## TLE2, Transducin-like enhancer protein 2 in Homo sapiens

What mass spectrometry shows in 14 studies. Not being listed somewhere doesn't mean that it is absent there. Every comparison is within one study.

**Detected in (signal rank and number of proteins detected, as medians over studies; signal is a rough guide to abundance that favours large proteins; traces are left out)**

- AGS cells: rank 510 of 5200 (2 studies, 510 to 520)
- D283 Med cells: rank 3100 of 9600 (1 study)
- medulloblastoma: rank 4800 of 7700 (2 studies, 4400 to 5200)
- organotypic epidermis: rank 4600 of 6700 (1 study)
- hESC-derived organoids: rank 4900 of 7200 (1 study)
- medulloblastoma tumor: rank 5300 of 8300 (1 study)
- Merkel cell carcinoma xenograft tumor (Homo sapiens with Mus musculus): rank 6800 of 11000 (1 study)

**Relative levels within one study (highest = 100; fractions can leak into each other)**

- HCC1569 cells 100, SK-BR-3 cells 81, HCC1937 cells 71, HCC70 cells 70, down to HCC1187 cells 37

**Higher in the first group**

- day 9 of differentiation vs day 0 iPSCs, in human Ff-I01 iPSCs differentiated into hepatocyte-like cells in 2D culture: 2.1× (n=3)
- day 11 of differentiation vs day 0 iPSCs, in human Ff-I01 iPSCs differentiated into hepatocyte-like cells in 2D culture: 2.1× (n=3)

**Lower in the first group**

- JWJ-01-306 (5 days) vs DMSO, in human pancreatic ductal adenocarcinoma cells: 2.3× (n=3)
- TBXT-inhibiting DARPin D4 vs control DARPin E3_5, both with non-targeting sgRNA, in human UM-Chor1 chordoma cells expressing Cas9: 1.7× (n=3)

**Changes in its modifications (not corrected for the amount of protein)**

- S281 phosphorylation (Q04725): MRTX1257 (24 h) vs DMSO, in human MIA PaCa-2 pancreatic cancer cells: 1.6× higher (n=4)
- S307 phosphorylation (Q04725): 10% serum (10 min) vs untreated, in human BT-474 cells: 2.3× lower (n=4)